PTCD3 (Pentatricopeptide repeat domain 3), Sus scrofa [A0A5G2QXM1]

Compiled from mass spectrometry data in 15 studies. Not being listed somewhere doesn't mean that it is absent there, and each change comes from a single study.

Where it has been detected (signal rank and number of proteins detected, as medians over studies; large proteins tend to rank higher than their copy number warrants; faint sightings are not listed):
- anterior pituitary cells [rank 420 of 6400 (1 study)]
- IPEC-J2 cells [rank 880 of 2000 (1 study)]
- left ventricle [rank 1400 of 5000 (1 study)]
- right ventricle [rank 1500 of 5000 (1 study)]
- right atrium [rank 1600 of 5200 (1 study)]
- IPEC-J2 cells (Sus scrofa with Salmonella enterica) [rank 1100 of 2100 (1 study)]
- pancreatic ductal organoids [rank 2300 of 8300 (1 study)]
- proximal colon [rank 1600 of 3500 (1 study)]
- left atrium [rank 1900 of 5200 (1 study)]
- granulosa cells [rank 1900 of 3700 (2 studies, 1700 to 2200)]
- liver [rank 2400 of 5600 (1 study)]
- duodenum [rank 2000 of 3500 (1 study)]
- distal colon [rank 1900 of 3200 (1 study)]
- heart left ventricle [rank 2100 of 3500 (1 study)]
- longissimus dorsi muscle [rank 2600 of 5100 (1 study)]
- jejunum [rank 2100 of 3500 (1 study)]
- cecum [rank 2300 of 3500 (1 study)]
- kidney [rank 2300 of 3300 (1 study)]
- pituitary gland [rank 3700 of 6400 (1 study)]
- pancreas [rank 3800 of 6500 (2 studies, 2900 to 4800)]

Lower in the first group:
- 360 days vs 60 days of age — backfat of Ningxiang barrow pigs — 1.4-fold (n=3)
- 6 months vs 0 months old, large-body Lijiang pigs — longissimus dorsi muscle of large-body Lijiang pigs — 1.9-fold (n=3)
- 6 months vs 0 months old, small-body Lijiang pigs — longissimus dorsi muscle of small-body Lijiang pigs — 2.4-fold (n=3)